Title: Glycine max DUF4149 domain-containing protein (LOC100808861)

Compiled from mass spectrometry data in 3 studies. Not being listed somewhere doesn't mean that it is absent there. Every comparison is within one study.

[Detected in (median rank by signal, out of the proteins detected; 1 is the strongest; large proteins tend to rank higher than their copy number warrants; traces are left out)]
• miso (microbial community with Glycine max): rank 380 of 1200 (1 study)
• tempeh (microbial community with Glycine max): rank 410 of 1100 (1 study)
• alternative protein food: rank 870 of 4300 (1 study)
• tofu: rank 600 of 1300 (1 study)
• seed: rank 1000 of 3500 (1 study)